# golga3 Golgin A3 in Danio rerio

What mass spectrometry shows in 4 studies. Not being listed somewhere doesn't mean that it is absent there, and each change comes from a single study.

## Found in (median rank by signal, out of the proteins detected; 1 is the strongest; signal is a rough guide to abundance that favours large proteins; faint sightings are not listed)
- embryo  no. 880 of 2700 (2 studies, 84 to 1700)
- larval trunk  no. 1400 of 5700 (1 study)
- ventricle  no. 2200 of 5000 (1 study)
- atrium  no. 2600 of 5300 (1 study)